Dynein axonemal intermediate chain 3 (DNAI3) in Homo sapiens

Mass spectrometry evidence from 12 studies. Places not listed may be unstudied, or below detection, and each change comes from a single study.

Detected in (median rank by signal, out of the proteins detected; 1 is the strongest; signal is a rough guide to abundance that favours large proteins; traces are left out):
- sperm | rank 1200 of 4000 (7 studies, 1000 to 2000)
- skin-derived mast cells | rank 1200 of 4100 (1 study)
- fibroblastic foci | rank 1100 of 2700 (1 study)
- testis | rank 1300 of 2000 (1 study)
- A-498 cells | rank 4500 of 7400 (1 study)

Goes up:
- human HEK293T cells | miR-34a vs negative control siRNA | 1.8× (n=5)
- human HEK293T cells | abasic-modified miR-34a vs negative control siRNA | 1.7× (n=5)
- formalin-fixed paraffin-embedded testis biopsies from men with azoospermia | Sertoli cell only syndrome vs obstructive azoospermia with normal spermatogenesis | 4.1× (n=9)